Title: Putative Calexcitin-1 (BV898_06233) in Hypsibius exemplaris [A0A1W0WWZ2]

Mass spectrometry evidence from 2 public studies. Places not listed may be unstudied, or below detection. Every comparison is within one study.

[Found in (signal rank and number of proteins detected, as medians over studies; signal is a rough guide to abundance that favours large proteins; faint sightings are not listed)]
- whole body — rank 1000 of 2000 (1 study)
- whole organism — rank 1400 of 2700 (1 study)

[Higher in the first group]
- 500 Gy gamma irradiation with 18 h recovery vs untreated, in whole adult Hypsibius exemplaris tardigrades: 2.4-fold (n=3)